## Protein content of human MDA-MB-231 breast cancer cells (pooled treated and control lysates) (1 to 377 of 6414)

MDA-MB-231 is a triple-negative human breast cancer cell line with a mesenchymal-like character. Cells were treated for 6 hours with DMSO, with LD4172 or with LD4172-NC. LD4172 is a PROTAC that links a RIPK1-binding kinase inhibitor to a VHL ligand so that RIPK1 is tagged for proteasomal destruction, while LD4172-NC carries an inactive VHL ligand and cannot recruit the ligase. The digests were labelled with isobaric tags and combined, so this list describes the pooled mixture of all conditions rather than any single treatment.

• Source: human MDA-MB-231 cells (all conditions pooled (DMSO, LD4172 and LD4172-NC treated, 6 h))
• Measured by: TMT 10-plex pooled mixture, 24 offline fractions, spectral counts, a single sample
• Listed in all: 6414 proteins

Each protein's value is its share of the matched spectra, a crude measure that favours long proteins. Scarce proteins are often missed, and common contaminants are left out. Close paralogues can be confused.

1. ACTB, Actin, cytoplasmic 1 [1%]
2. PLEC, Plectin [0.53%]
3. VIM, Vimentin [0.48%]
4. MYH9, Myosin-9 [0.46%]
5. FLNA, Filamin-A [0.4%]
6. TUBB, Tubulin beta chain [0.28%]
7. AHNAK, Neuroblast differentiation-associated protein AHNAK [0.27%]
8. DYNC1H1, Cytoplasmic dynein 1 heavy chain 1 [0.26%]
9. TLN1, Talin-1 [0.25%]
10. ACTN4, Alpha-actinin-4 [0.24%]
11. HSP90AB1, Heat shock protein HSP 90-beta [0.24%]
12. SPTBN1, Spectrin beta chain, non-erythrocytic 1 [0.24%]
13. LMNA, Prelamin-A/C [0.23%]
14. HSPA8, Heat shock cognate 71 kDa protein [0.22%]
15. PRKDC, DNA-dependent protein kinase catalytic subunit [0.21%]
16. ENO1, Alpha-enolase [0.21%]
17. FLNB, Filamin-B [0.2%]
18. PKM, Pyruvate kinase PKM [0.19%]
19. FLNC, Filamin-C [0.19%]
20. SPTAN1, Spectrin alpha chain, non-erythrocytic 1 [0.19%]
21. DST, Dystonin [0.19%]
22. HSPA5, Endoplasmic reticulum chaperone BiP [0.18%]
23. LDHA, L-lactate dehydrogenase A chain [0.18%]
24. GAPDH, Glyceraldehyde-3-phosphate dehydrogenase [0.17%]
25. MACF1, Microtubule-actin cross-linking factor 1, isoforms 1/2/3/4/5 [0.17%]
26. KRT19, Keratin, type I cytoskeletal 19 [0.17%]
27. ANXA2, Annexin A2 [0.16%]
28. DSP, Desmoplakin [0.16%]
29. KRT18, Keratin, type I cytoskeletal 18 [0.16%]
30. MSN, Moesin [0.16%]
31. KRT8, Keratin, type II cytoskeletal 8 [0.15%]
32. HUWE1, E3 ubiquitin-protein ligase HUWE1 [0.14%]
33. FASN, Fatty acid synthase [0.14%]
34. CLTC, Clathrin heavy chain 1 [0.14%]
35. VCL, Vinculin [0.14%]
36. EEF2, Elongation factor 2 [0.14%]
37. HSP90B1, Endoplasmin [0.14%]
38. EIF3A, Eukaryotic translation initiation factor 3 subunit A [0.13%]
39. EEF1A1/EEF1A1P5, Elongation factor 1-alpha 1 [0.13%]
40. RPS27A, Ubiquitin-ribosomal protein eS31 fusion protein [0.13%]
41. HNRNPA2B1, Heterogeneous nuclear ribonucleoproteins A2/B1 [0.12%]
42. GCN1, Stalled ribosome sensor GCN1 [0.12%]
43. VCP, Transitional endoplasmic reticulum ATPase [0.12%]
44. UTRN, Utrophin [0.12%]
45. PGK1, Phosphoglycerate kinase 1 [0.12%]
46. TGM2, Protein-glutamine gamma-glutamyltransferase 2 [0.12%]
47. HSPA9, Stress-70 protein, mitochondrial [0.12%]
48. IQGAP1, Ras GTPase-activating-like protein IQGAP1 [0.12%]
49. RRBP1, Ribosome-binding protein 1 [0.11%]
50. MKI67, Proliferation marker protein Ki-67 [0.11%]
51. ALDOA, Fructose-bisphosphate aldolase A [0.11%]
52. H2BC12/H2BC12L/H2BC4, Histone H2B type 1-K [0.11%]
53. TPM3, Tropomyosin alpha-3 chain [0.11%]
54. HNRNPM, Heterogeneous nuclear ribonucleoprotein M [0.11%]
55. TPR, Nucleoprotein TPR [0.11%]
56. NCL, Nucleolin [0.1%]
57. NUMA1, Nuclear mitotic apparatus protein 1 [0.1%]
58. S100A6, Protein S100-A6 [0.1%]
59. CKAP4, Cytoskeleton-associated protein 4 [0.1%]
60. MYOF, Myoferlin [0.1%]
61. HSPD1, 60 kDa heat shock protein, mitochondrial [0.1%]
62. LRPPRC, Leucine-rich PPR motif-containing protein, mitochondrial [0.1%]
63. HSP90AA1, Heat shock protein HSP 90-alpha [0.1%]
64. ACLY, ATP-citrate synthase [0.1%]
65. GOLGB1, Golgin subfamily B member 1 [0.1%]
66. RANBP2, E3 SUMO-protein ligase RanBP2 [0.098%]
67. YWHAE, 14-3-3 protein epsilon [0.098%]
68. ITGB1, Integrin beta-1 [0.094%]
69. GANAB, Neutral alpha-glucosidase AB [0.094%]
70. STIP1, Stress-induced-phosphoprotein 1 [0.093%]
71. ATP1A1, Sodium/potassium-transporting ATPase subunit alpha-1 [0.092%]
72. H4C1, Histone H4 [0.092%]
73. TUBA1B, Tubulin alpha-1B chain [0.091%]
74. PPIA, Peptidyl-prolyl cis-trans isomerase A [0.091%]
75. P4HB, Protein disulfide-isomerase [0.091%]
76. HSPA4, Heat shock 70 kDa protein 4 [0.091%]
77. KTN1, Kinectin [0.088%]
78. LMO7, LIM domain only protein 7 [0.087%]
79. P62158, Calmodulin [0.087%]
80. PDIA3, Protein disulfide-isomerase A3 [0.087%]
81. SND1, Staphylococcal nuclease domain-containing protein 1 [0.086%]
82. LMNB2, Lamin-B2 [0.086%]
83. CCN1, CCN family member 1 [0.086%]
84. ACTN1, Alpha-actinin-1 [0.086%]
85. MAP1B, Microtubule-associated protein 1B [0.086%]
86. PABPC1, Polyadenylate-binding protein 1 [0.086%]
87. UBR4, E3 ubiquitin-protein ligase UBR4 [0.085%]
88. PDIA4, Protein disulfide-isomerase A4 [0.085%]
89. ANXA1, Annexin A1 [0.085%]
90. EIF4G1, Eukaryotic translation initiation factor 4 gamma 1 [0.084%]
91. KRT7, Keratin, type II cytoskeletal 7 [0.083%]
92. TPI1, Triosephosphate isomerase [0.082%]
93. RNF213, E3 ubiquitin-protein ligase RNF213 [0.082%]
94. LGALS1, Galectin-1 [0.082%]
95. HNRNPU, Heterogeneous nuclear ribonucleoprotein U [0.082%]
96. THBS1, Thrombospondin-1 [0.081%]
97. EPRS1, Bifunctional glutamate/proline--tRNA ligase [0.081%]
98. PRDX1, Peroxiredoxin-1 [0.08%]
99. MTHFD1, C-1-tetrahydrofolate synthase, cytoplasmic [0.08%]
100. ATP5F1B, ATP synthase F(1) complex subunit beta, mitochondrial [0.077%]
101. NASP, Nuclear autoantigenic sperm protein [0.077%]
102. CCT4, T-complex protein 1 subunit delta [0.076%]
103. AKAP9, A-kinase anchor protein 9 [0.076%]
104. PCBP1, Poly(rC)-binding protein 1 [0.076%]
105. CCT8, T-complex protein 1 subunit theta [0.076%]
106. CALR, Calreticulin [0.075%]
107. CD44, CD44 antigen [0.075%]
108. MYL12B/MYL12A, Myosin regulatory light chain 12B [0.075%]
109. HECTD1, E3 ubiquitin-protein ligase HECTD1 [0.074%]
110. ANXA5, Annexin A5 [0.074%]
111. GOLGA4, Golgin subfamily A member 4 [0.074%]
112. CCT3, T-complex protein 1 subunit gamma [0.074%]
113. H3C1/H3-4/H3C15, Histone H3.1 [0.073%]
114. DHX9, ATP-dependent RNA helicase A [0.073%]
115. PGM1, Phosphoglucomutase-1 [0.072%]
116. PRPF8, Pre-mRNA-processing-splicing factor 8 [0.072%]
117. WDR1, WD repeat-containing protein 1 [0.072%]
118. DNMT1, DNA (cytosine-5)-methyltransferase 1 [0.072%]
119. HNRNPA1, Heterogeneous nuclear ribonucleoprotein A1 [0.072%]
120. CENPF, Centromere protein F [0.071%]
121. EEA1, Early endosome antigen 1 [0.071%]
122. CCT2, T-complex protein 1 subunit beta [0.071%]
123. RBMX, RNA-binding motif protein, X chromosome [0.071%]
124. SYNE2, Nesprin-2 [0.071%]
125. TRIP11, Thyroid receptor-interacting protein 11 [0.071%]
126. SMC1A, Structural maintenance of chromosomes protein 1A [0.07%]
127. PFN1, Profilin-1 [0.07%]
128. VARS1, Valine--tRNA ligase [0.07%]
129. USP9X, Ubiquitin carboxyl-terminal hydrolase 9X [0.069%]
130. KIF5B, Kinesin-1 heavy chain [0.069%]
131. CAD, Multifunctional protein CAD [0.069%]
132. ANXA6, Annexin A6 [0.069%]
133. H2AX, Histone H2AX [0.069%]
134. HSPA1A, Heat shock 70 kDa protein 1A [0.069%]
135. HYOU1, Hypoxia up-regulated protein 1 [0.069%]
136. SMC3, Structural maintenance of chromosomes protein 3 [0.067%]
137. EIF3C, Eukaryotic translation initiation factor 3 subunit C [0.067%]
138. EIF4A1, Eukaryotic initiation factor 4A-I [0.067%]
139. HK1, Hexokinase-1 [0.067%]
140. MYL6, Myosin light polypeptide 6 [0.066%]
141. ITPR3, Inositol 1,4,5-trisphosphate-gated calcium channel ITPR3 [0.066%]
142. EEF1D, Elongation factor 1-delta [0.066%]
143. LMNB1, Lamin-B1 [0.066%]
144. TNKS1BP1, 182 kDa tankyrase-1-binding protein [0.066%]
145. HNRNPK, Heterogeneous nuclear ribonucleoprotein K [0.066%]
146. ILF3, Interleukin enhancer-binding factor 3 [0.065%]
147. PDCD6IP, Programmed cell death 6-interacting protein [0.065%]
148. EEF1G, Elongation factor 1-gamma [0.065%]
149. CSDE1, Cold shock domain-containing protein E1 [0.065%]
150. LASP1, LIM and SH3 domain protein 1 [0.064%]
151. DARS1, Aspartate--tRNA ligase, cytoplasmic [0.064%]
152. HDLBP, Vigilin [0.064%]
153. CAPN2, Calpain-2 catalytic subunit [0.064%]
154. YLPM1, YLP motif-containing protein 1 [0.064%]
155. EIF4B, Eukaryotic translation initiation factor 4B [0.064%]
156. MYH10, Myosin-10 [0.063%]
157. UBA1, Ubiquitin-like modifier-activating enzyme 1 [0.063%]
158. CAST, Calpastatin [0.063%]
159. SF3B3, Splicing factor 3B subunit 3 [0.063%]
160. MATR3, Matrin-3 [0.063%]
161. TCP1, T-complex protein 1 subunit alpha [0.062%]
162. ATP5F1A, ATP synthase F(1) complex subunit alpha, mitochondrial [0.062%]
163. NPM1, Nucleophosmin [0.062%]
164. SNRNP200, U5 small nuclear ribonucleoprotein 200 kDa helicase [0.062%]
165. TARS1, Threonine--tRNA ligase 1, cytoplasmic [0.062%]
166. RAD50, DNA repair protein RAD50 [0.062%]
167. TOP2A, DNA topoisomerase 2-alpha [0.062%]
168. CFL1, Cofilin-1 [0.062%]
169. RPS3, Small ribosomal subunit protein uS3 [0.061%]
170. PCNT, Pericentrin [0.06%]
171. CSE1L, Exportin-2 [0.06%]
172. CLIP1, CAP-Gly domain-containing linker protein 1 [0.06%]
173. GDI2, Rab GDP dissociation inhibitor beta [0.06%]
174. COPA, Coatomer subunit alpha [0.06%]
175. MAP4, Microtubule-associated protein 4 [0.059%]
176. ITGB4, Integrin beta-4 [0.059%]
177. FN1, Fibronectin [0.059%]
178. DDB1, DNA damage-binding protein 1 [0.057%]
179. MCM3, DNA replication licensing factor MCM3 [0.057%]
180. PLS3, Plastin-3 [0.057%]
181. TAGLN2, Transgelin-2 [0.057%]
182. SRRM2, Serine/arginine repetitive matrix protein 2 [0.057%]
183. EZR, Ezrin [0.056%]
184. KHSRP, Far upstream element-binding protein 2 [0.056%]
185. RPS4X, Small ribosomal subunit protein eS4, X isoform [0.056%]
186. COL12A1, Collagen alpha-1(XII) chain [0.056%]
187. IGF2R, Cation-independent mannose-6-phosphate receptor [0.056%]
188. SMC2, Structural maintenance of chromosomes protein 2 [0.055%]
189. NONO, Non-POU domain-containing octamer-binding protein [0.055%]
190. SRSF1, Serine/arginine-rich splicing factor 1 [0.054%]
191. ROCK2, Rho-associated protein kinase 2 [0.054%]
192. PDLIM5, PDZ and LIM domain protein 5 [0.054%]
193. LIMA1, LIM domain and actin-binding protein 1 [0.054%]
194. YWHAQ, 14-3-3 protein theta [0.054%]
195. HNRNPL, Heterogeneous nuclear ribonucleoprotein L [0.054%]
196. ARHGEF2, Rho guanine nucleotide exchange factor 2 [0.053%]
197. CAPZB, F-actin-capping protein subunit beta [0.053%]
198. NAMPT, Nicotinamide phosphoribosyltransferase [0.053%]
199. LRP1, Prolow-density lipoprotein receptor-related protein 1 [0.053%]
200. RNH1, Ribonuclease inhibitor [0.053%]
201. MIA3, Transport and Golgi organization protein 1 homolog [0.052%]
202. LARS1, Leucine--tRNA ligase, cytoplasmic [0.052%]
203. PLIN3, Perilipin-3 [0.052%]
204. CNOT1, CCR4-NOT transcription complex subunit 1 [0.052%]
205. GOLGA3, Golgin subfamily A member 3 [0.052%]
206. DCTN1, Dynactin subunit 1 [0.052%]
207. TKT, Transketolase [0.052%]
208. KIF2C, Kinesin-like protein KIF2C [0.052%]
209. XRCC5, X-ray repair cross-complementing protein 5 [0.052%]
210. MYO18A, Unconventional myosin-XVIIIa [0.052%]
211. AHNAK2, Protein AHNAK2 [0.051%]
212. RPL3, Large ribosomal subunit protein uL3 [0.051%]
213. GPI, Glucose-6-phosphate isomerase [0.051%]
214. IQGAP3, Ras GTPase-activating-like protein IQGAP3 [0.051%]
215. AARS1, Alanine--tRNA ligase, cytoplasmic [0.051%]
216. CKAP5, Cytoskeleton-associated protein 5 [0.051%]
217. RPS3A, Small ribosomal subunit protein eS1 [0.051%]
218. CUL4B, Cullin-4B [0.051%]
219. YBX1, Y-box-binding protein 1 [0.051%]
220. ATP2A2, Sarcoplasmic/endoplasmic reticulum calcium ATPase 2 [0.051%]
221. TJP2, Tight junction protein 2 [0.051%]
222. RPN1, Dolichyl-diphosphooligosaccharide--protein glycosyltransferase subunit 1 [0.05%]
223. CAND1, Cullin-associated NEDD8-dissociated protein 1 [0.05%]
224. MYO1C, Unconventional myosin-Ic [0.05%]
225. PPP1R12A, Protein phosphatase 1 regulatory subunit 12A [0.05%]
226. FKBP4, Peptidyl-prolyl cis-trans isomerase FKBP4 [0.05%]
227. RAI14, Ankycorbin [0.05%]
228. SLK, STE20-like serine/threonine-protein kinase [0.05%]
229. ACACA, Acetyl-CoA carboxylase 1 [0.05%]
230. MYO6, Unconventional myosin-VI [0.05%]
231. STMN1, Stathmin [0.05%]
232. DNM2, Dynamin-2 [0.05%]
233. THRAP3, Thyroid hormone receptor-associated protein 3 [0.049%]
234. LIMCH1, LIM and calponin homology domains-containing protein 1 [0.049%]
235. LRBA, Lipopolysaccharide-responsive and beige-like anchor protein [0.049%]
236. DDX3X, ATP-dependent RNA helicase DDX3X [0.049%]
237. NAA15, N-alpha-acetyltransferase 15, NatA auxiliary subunit [0.049%]
238. CANX, Calnexin [0.049%]
239. PSMD2, 26S proteasome non-ATPase regulatory subunit 2 [0.049%]
240. TRIM28, Transcription intermediary factor 1-beta [0.049%]
241. TRIP12, E3 ubiquitin-protein ligase TRIP12 [0.049%]
242. NUP93, Nuclear pore complex protein Nup93 [0.049%]
243. SON, Protein SON [0.049%]
244. SHMT2, Serine hydroxymethyltransferase, mitochondrial [0.049%]
245. PSMC5, 26S proteasome regulatory subunit 8 [0.049%]
246. PRRC2C, Protein PRRC2C [0.049%]
247. CEP170, Centrosomal protein of 170 kDa [0.049%]
248. COPB2, Coatomer subunit beta' [0.049%]
249. UBR5, E3 ubiquitin-protein ligase UBR5 [0.049%]
250. PHF3, PHD finger protein 3 [0.049%]
251. AFDN, Afadin [0.049%]
252. LAMA5, Laminin subunit alpha-5 [0.049%]
253. PC, Pyruvate carboxylase, mitochondrial [0.049%]
254. YWHAZ, 14-3-3 protein zeta/delta [0.048%]
255. CALU, Calumenin [0.048%]
256. CPD, Carboxypeptidase D [0.048%]
257. HLA-A, HLA class I histocompatibility antigen, A alpha chain [0.048%]
258. TFRC, Transferrin receptor protein 1 [0.048%]
259. CTNNA1, Catenin alpha-1 [0.048%]
260. NPEPPS, Puromycin-sensitive aminopeptidase [0.048%]
261. SUPT16H, FACT complex subunit SPT16 [0.048%]
262. IMMT, MICOS complex subunit MIC60 [0.048%]
263. PPP2R1A, Serine/threonine-protein phosphatase 2A 65 kDa regulatory subunit A alpha isoform [0.048%]
264. CCT7, T-complex protein 1 subunit eta [0.048%]
265. PARK7, Parkinson disease protein 7 [0.048%]
266. EIF3B, Eukaryotic translation initiation factor 3 subunit B [0.048%]
267. ATIC, Bifunctional purine biosynthesis protein ATIC [0.046%]
268. SEPTIN7, Septin-7 [0.046%]
269. TPM4, Tropomyosin alpha-4 chain [0.046%]
270. USO1, General vesicular transport factor p115 [0.046%]
271. CAP1, Adenylyl cyclase-associated protein 1 [0.046%]
272. CHD4, Chromodomain-helicase-DNA-binding protein 4 [0.046%]
273. TNC, Tenascin [0.046%]
274. TJP1, Tight junction protein 1 [0.046%]
275. KPNB1, Importin subunit beta-1 [0.045%]
276. IARS1, Isoleucine--tRNA ligase, cytoplasmic [0.045%]
277. ARCN1, Coatomer subunit delta [0.045%]
278. MDH2, Malate dehydrogenase, mitochondrial [0.045%]
279. PFKP, ATP-dependent 6-phosphofructokinase, platelet type [0.045%]
280. RPL4, Large ribosomal subunit protein uL4 [0.045%]
281. DHX15, ATP-dependent RNA helicase DHX15 [0.045%]
282. TMPO, Lamina-associated polypeptide 2, isoform alpha [0.045%]
283. SMC4, Structural maintenance of chromosomes protein 4 [0.045%]
284. PPM1G, Protein phosphatase 1G [0.045%]
285. ANKHD1, Ankyrin repeat and KH domain-containing protein 1 [0.045%]
286. MDN1, Midasin [0.045%]
287. RPL5, Large ribosomal subunit protein uL18 [0.045%]
288. ANXA7, Annexin A7 [0.045%]
289. LAMB3, Laminin subunit beta-3 [0.045%]
290. ABCF1, ATP-binding cassette sub-family F member 1 [0.045%]
291. AHCY, Adenosylhomocysteinase [0.045%]
292. PRKCSH, Glucosidase 2 subunit beta [0.045%]
293. SMCHD1, Structural maintenance of chromosomes flexible hinge domain-containing protein 1 [0.044%]
294. SUPT6H, Transcription elongation factor SPT6 [0.044%]
295. HSPB1, Heat shock protein beta-1 [0.044%]
296. KIF11, Kinesin-like protein KIF11 [0.044%]
297. RPL7, Large ribosomal subunit protein uL30 [0.044%]
298. BOD1L1, Biorientation of chromosomes in cell division protein 1-like 1 [0.044%]
299. EHBP1L1, EH domain-binding protein 1-like protein 1 [0.044%]
300. KLC2, Kinesin light chain 2 [0.044%]
301. PRDX6, Peroxiredoxin-6 [0.044%]
302. ANXA3, Annexin A3 [0.044%]
303. ACO1, Cytoplasmic aconitate hydratase [0.044%]
304. MYCBP2, E3 ubiquitin-protein ligase MYCBP2 [0.044%]
305. PPIB, Peptidyl-prolyl cis-trans isomerase B [0.044%]
306. ARHGEF1, Rho guanine nucleotide exchange factor 1 [0.044%]
307. SFPQ, Splicing factor, proline- and glutamine-rich [0.044%]
308. GFPT1, Glutamine--fructose-6-phosphate aminotransferase [isomerizing] 1 [0.044%]
309. SVIL, Supervillin [0.044%]
310. CCT5, T-complex protein 1 subunit epsilon [0.044%]
311. DDX21, Nucleolar RNA helicase 2 [0.044%]
312. DNM1L, Dynamin-1-like protein [0.043%]
313. SRRT, Serrate RNA effector molecule homolog [0.043%]
314. LUZP1, Leucine zipper protein 1 [0.043%]
315. CLUH, Clustered mitochondria protein homolog [0.043%]
316. CROCC, Rootletin [0.043%]
317. PYGB, Glycogen phosphorylase, brain form [0.043%]
318. ATXN2L, Ataxin-2-like protein [0.043%]
319. SSB, Lupus La protein [0.043%]
320. SFN, 14-3-3 protein sigma [0.043%]
321. HNRNPH1, Heterogeneous nuclear ribonucleoprotein H [0.043%]
322. TXNDC5, Thioredoxin domain-containing protein 5 [0.043%]
323. CLASP1, CLIP-associating protein 1 [0.043%]
324. S100A11, Protein S100-A11 [0.042%]
325. USP24, Ubiquitin carboxyl-terminal hydrolase 24 [0.042%]
326. SRP68, Signal recognition particle subunit SRP68 [0.042%]
327. UACA, Uveal autoantigen with coiled-coil domains and ankyrin repeats [0.042%]
328. ITGA3, Integrin alpha-3 [0.042%]
329. MVP, Major vault protein [0.042%]
330. POLD1, DNA polymerase delta catalytic subunit [0.042%]
331. HSPA4L, Heat shock 70 kDa protein 4L [0.042%]
332. TOP1, DNA topoisomerase 1 [0.042%]
333. DOCK7, Dedicator of cytokinesis protein 7 [0.042%]
334. SMG1, Serine/threonine-protein kinase SMG1 [0.042%]
335. EIF2S1, Eukaryotic translation initiation factor 2 subunit 1 [0.042%]
336. PSMC2, 26S proteasome regulatory subunit 7 [0.042%]
337. MARCKS, Myristoylated alanine-rich C-kinase substrate [0.042%]
338. PTBP1, Polypyrimidine tract-binding protein 1 [0.042%]
339. PCM1, Pericentriolar material 1 protein [0.042%]
340. SAFB2, Scaffold attachment factor B2 [0.042%]
341. CYFIP1, Cytoplasmic FMR1-interacting protein 1 [0.041%]
342. SPEN, Msx2-interacting protein [0.041%]
343. TP53BP1, TP53-binding protein 1 [0.041%]
344. PSMD3, 26S proteasome non-ATPase regulatory subunit 3 [0.041%]
345. NOP56, Nucleolar protein 56 [0.041%]
346. CLIC1, Chloride intracellular channel protein 1 [0.041%]
347. AGRN, Agrin [0.041%]
348. PDCD11, Protein RRP5 homolog [0.041%]
349. CAPN1, Calpain-1 catalytic subunit [0.041%]
350. KIAA1217, Sickle tail protein homolog [0.041%]
351. TRIO, Triple functional domain protein [0.041%]
352. POLR2A, DNA-directed RNA polymerase II subunit RPB1 [0.041%]
353. DDX17, Probable ATP-dependent RNA helicase DDX17 [0.041%]
354. PRPF6, Pre-mRNA-processing factor 6 [0.041%]
355. TALDO1, Transaldolase [0.041%]
356. ROCK1, Rho-associated protein kinase 1 [0.041%]
357. VDAC1, Non-selective voltage-gated ion channel VDAC1 [0.041%]
358. IPO5, Importin-5 [0.041%]
359. ANXA4, Annexin A4 [0.041%]
360. RPS16, Small ribosomal subunit protein uS9 [0.04%]
361. HNRNPH3, Heterogeneous nuclear ribonucleoprotein H3 [0.04%]
362. MYLK, Myosin light chain kinase, smooth muscle [0.04%]
363. EIF4G3, Eukaryotic translation initiation factor 4 gamma 3 [0.04%]
364. TMF1, TATA element modulatory factor [0.04%]
365. FLII, Protein flightless-1 homolog [0.04%]
366. PHB2, Prohibitin-2 [0.04%]
367. COPG1, Coatomer subunit gamma-1 [0.04%]
368. PARP1, Poly [ADP-ribose] polymerase 1 [0.04%]
369. CTTN, Src substrate cortactin [0.04%]
370. DPYSL2, Dihydropyrimidinase-related protein 2 [0.04%]
371. NES, Nestin [0.04%]
372. PPL, Periplakin [0.04%]
373. AKAP13, A-kinase anchor protein 13 [0.04%]
374. NNT, NAD(P) transhydrogenase, mitochondrial [0.04%]
375. HADHA, Trifunctional enzyme subunit alpha, mitochondrial [0.04%]
376. ITPRID2, Protein ITPRID2 [0.04%]
377. NUDC, Nuclear migration protein nudC [0.04%]

Cytoskeletal and adhesion proteins lead the list: actin, plectin, vimentin, non-muscle myosin-9, filamins and talin. Glycolytic enzymes such as enolase, pyruvate kinase, lactate dehydrogenase and GAPDH follow closely. Values are each protein's share of all spectral counts in the pooled mixture, not absolute amounts. Spectral counts favour very long proteins such as plectin, AHNAK, dynein heavy chain and dystonin relative to their molar abundance.